## Uqcrfs1 (Cytochrome b-c1 complex subunit Rieske, mitochondrial), Rattus norvegicus [P20788]

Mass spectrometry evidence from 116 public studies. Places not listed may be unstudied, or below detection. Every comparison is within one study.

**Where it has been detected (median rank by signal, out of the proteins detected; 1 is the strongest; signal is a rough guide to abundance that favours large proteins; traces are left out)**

atrial cardiomyocytes	rank 38 of 4400 (1 study)
left ventricle	rank 75 of 5400 (1 study)
cerebellum molecular layer	rank 83 of 5100 (1 study)
kidney tubules	rank 120 of 5900 (1 study)
cerebellar white matter	rank 110 of 4900 (1 study)
right ventricle	rank 98 of 3200 (2 studies, 80 to 120)
heart	rank 87 of 2100 (14 studies, middle half 60 to 140)
heart ventricle	rank 88 of 2100 (1 study)
submandibular gland	rank 130 of 4700 (1 study)
right atrium	rank 150 of 5700 (1 study)
cerebral cortex	rank 130 of 3900 (1 study)
heart left ventricle	rank 110 of 3000 (6 studies, 43 to 200)
left atrium	rank 160 of 5600 (1 study)
spinal cord	rank 200 of 5500 (4 studies, 100 to 280)
tibialis anterior muscle	rank 69 of 640 (1 study)
trigeminal ganglion	rank 190 of 4800 (1 study)
nucleus accumbens	rank 220 of 5900 (2 studies, 130 to 300)
glomerulus	rank 220 of 6200 (1 study)
spinal dorsal horn	rank 120 of 1700 (1 study)
cardiomyocytes	rank 180 of 3500 (4 studies, 150 to 1000)
muscle	rank 120 of 1400 (1 study)
skeletal muscle	rank 170 of 2600 (2 studies, 140 to 210)
hippocampus	rank 230 of 4000 (11 studies, middle half 220 to 280)
spermatocytes	rank 240 of 4300 (1 study)
Sertoli cells	rank 260 of 4400 (1 study)
neocortex	rank 230 of 3300 (1 study)
brain	rank 220 of 3000 (8 studies, middle half 170 to 300)
spermatids	rank 270 of 4200 (1 study)
kidney	rank 250 of 2900 (5 studies, 110 to 280)
gastrocnemius muscle	rank 120 of 400 (1 study)
primary hepatocytes	rank 280 of 2200 (1 study)
plantaris muscle	rank 230 of 1100 (1 study)
medial amygdala	rank 500 of 4500 (1 study)
medial prefrontal cortex	rank 500 of 4500 (1 study)
liver microtissues	rank 230 of 880 (1 study)
primitive heart tube	rank 660 of 7100 (1 study)
bone marrow mesenchymal stromal cells	rank 710 of 7300 (1 study)
frontal cortex	rank 640 of 5800 (2 studies, 350 to 930)
liver	rank 470 of 3000 (14 studies, middle half 380 to 520)
testis	rank 480 of 3000 (4 studies, 320 to 600)
cortical neurons	rank 530 of 3300 (2 studies, 360 to 710)
cochlea	rank 420 of 2000 (1 study)
PC12 cells	rank 590 of 3600 (1 study)
visual cortex	rank 430 of 1900 (1 study)
cardiomyocyte-neuron co-culture	rank 490 of 2500 (1 study)
heart primordium	rank 850 of 7200 (1 study)
cardiac fibroblasts	rank 590 of 2800 (1 study)
colon	rank 480 of 1800 (1 study)
prostate	rank 740 of 3900 (1 study)
blood	rank 470 of 1400 (1 study)
INS-1 cells	rank 900 of 5000 (1 study)
lung	rank 910 of 5100 (3 studies, 590 to 910)
cultured neuronal cells	rank 1100 of 6300 (1 study)
spleen	rank 730 of 2600 (1 study)
INS-1 832/13 cells	rank 890 of 3200 (1 study)
INS-1E cells	rank 1300 of 6300 (2 studies, 1200 to 1300)
ovary	rank 810 of 2400 (1 study)
NR8383 cells	rank 1300 of 6000 (1 study)
NR8383 macrophages	rank 810 of 1300 (1 study)
thymus	rank 1400 of 3800 (1 study)
neurointermediate lobe of pituitary	rank 2100 of 7400 (2 studies, 1800 to 2500)
biotube graft	rank 1100 of 1600 (1 study)
oligodendrocyte precursor cells	rank 1600 of 3400 (1 study)
RCS cells	rank 1700 of 3400 (1 study)
astrocytes	rank 1900 of 3700 (1 study)
lateral septum	rank 2500 of 3800 (1 study)

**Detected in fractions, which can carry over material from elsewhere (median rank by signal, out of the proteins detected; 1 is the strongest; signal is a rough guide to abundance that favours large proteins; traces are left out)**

right ventricle, mitochondria	rank 99 of 2500 (1 study)
striatum, membranes	rank 140 of 2400 (1 study)
INS-1E cells, nucleus	rank 340 of 9300 (1 study)
prefrontal cortex, synaptosomes	rank 150 of 1800 (1 study)
kidney, mitochondria	rank 110 of 810 (1 study)
heart, mitochondria	rank 140 of 790 (1 study)
hippocampus, synaptosomes	rank 220 of 2100 (1 study)
cardiomyocytes, membranes and myofilaments	rank 210 of 1500 (1 study)
L6 myoblasts, membranes	rank 480 of 6200 (1 study)
frontal cortex, synaptosomes	rank 600 of 6700 (1 study)
PC12 cells, culture medium	rank 310 of 1200 (1 study)
spermatids, manchette	rank 400 of 1700 (1 study)
hippocampus, synaptoneurosomes	rank 680 of 3800 (1 study)
INS-1E cells, membranes	rank 1100 of 9300 (1 study)
liver, microsomes	rank 1100 of 5400 (1 study)

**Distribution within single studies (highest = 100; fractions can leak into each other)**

left ventricle 100, right ventricle 52, right atrium 28, left atrium 27
heart 100, skeletal muscle 31, brain 17, kidney 13, down to lung 2
skeletal muscle 100, kidney 93, testis 34, lung 15
kidney 100, brain 96, liver 57, testis 44
fractions of INS-1E cells: nucleus 100, membranes 14, whole 12

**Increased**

rat RCS chondrosarcoma cells; Torin1 vs untreated, wild type: 1.6x (n=4)
rat RCS chondrosarcoma cells; Torin1 vs untreated, Fam134a/b/c triple knockout: 1.5x (n=4)

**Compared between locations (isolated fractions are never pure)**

Rattus norvegicus; brain vs liver: 1.7x higher (n=3)
Rattus norvegicus; cardiac fibroblasts vs cardiomyocytes: 3.8x lower (n=3)
femoral bone tissue of rats; defect callus with scaffold vs contralateral bone, diabetic rats, 21 days: 2x higher (n=4)
Rattus norvegicus INS-1E cells; nucleus vs total lysate: 7.8x higher (n=3)
Rattus norvegicus; kidney vs lung: 7.4x higher (n=8, technical repeats)
Rattus norvegicus; kidney vs liver: 1.7x higher (n=3)
Rattus norvegicus; tubules vs glomeruli, after ex vivo perifusion: 2.4x higher (n=3)
heart tissue of rats; left atrium vs left ventricle: 3.4x lower (n=3)
Rattus norvegicus; liver vs brain: 2.3x lower (n=8, technical repeats)
Rattus norvegicus; lung vs kidney: 6.7x lower (n=4)
Rattus norvegicus; skeletal muscle vs liver, both fresh frozen: 5.5x higher (n=4)
heart tissue of rats; right atrium vs right ventricle: 1.8x lower (n=3)
Rattus norvegicus; skeletal muscle vs heart: 2.7x lower (n=8, technical repeats)
Rattus norvegicus; testis vs kidney: 2.7x lower (n=4)